Bacteroides thetaiotaomicron folD, Bifunctional protein FolD

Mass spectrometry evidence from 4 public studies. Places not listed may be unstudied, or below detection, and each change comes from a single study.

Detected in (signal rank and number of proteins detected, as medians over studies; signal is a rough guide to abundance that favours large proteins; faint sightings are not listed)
- cultured cells (Bacteroides thetaiotaomicron with Agathobacter rectalis); no. 410 of 2000 (1 study)
- cultured cells; no. 460 of 1900 (4 studies, 410 to 510)

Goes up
- whole cells of Bacteroides thetaiotaomicron VPI-5482 | ppGpp0 in rokA deletion vs rokA deletion alone | 1.7x (n=5)